Title: O-fucosyltransferase family protein (VIT_09s0018g02110) in Vitis vinifera

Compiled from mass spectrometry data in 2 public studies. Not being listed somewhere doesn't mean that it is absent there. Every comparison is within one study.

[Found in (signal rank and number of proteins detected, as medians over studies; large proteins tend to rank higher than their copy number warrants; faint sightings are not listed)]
leaf petiole (Vitis vinifera with Grapevine red blotch virus)	no. 800 of 4000 (1 study)
leaf petiole	no. 790 of 3900 (1 study)
young leaf (Vitis vinifera with Grapevine red blotch virus)	no. 1000 of 2400 (1 study)
leaf (Vitis vinifera with Grapevine red blotch virus)	no. 1200 of 2400 (1 study)
leaf	no. 1100 of 2300 (1 study)
young leaf	no. 1200 of 2400 (1 study)

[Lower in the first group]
berry mesocarp of Niagara Rosada grapevine | veraison vs pre-veraison | quantified only in Pre-veraison (n=3)
berry mesocarp of Niagara Rosada grapevine | post-veraison vs pre-veraison | quantified only in Pre-veraison (n=3)